## MSMEG_6416 Phosphoglycerate mutase family protein in Mycolicibacterium smegmatis

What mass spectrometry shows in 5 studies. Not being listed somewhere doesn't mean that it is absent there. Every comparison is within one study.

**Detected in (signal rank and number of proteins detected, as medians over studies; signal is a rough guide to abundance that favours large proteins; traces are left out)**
cultured cells: #1400 of 3600 (5 studies, 590 to 2400)

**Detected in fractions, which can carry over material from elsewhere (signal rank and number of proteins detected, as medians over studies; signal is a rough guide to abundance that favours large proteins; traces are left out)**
cultured cells, ribosomes: #780 of 3100 (1 study)

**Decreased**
Mycolicibacterium smegmatis MC2 155 cultures grown in 7H9 medium; heat shock 45 °C for 3 h vs 37 °C, wild type: 1.7x (n=3)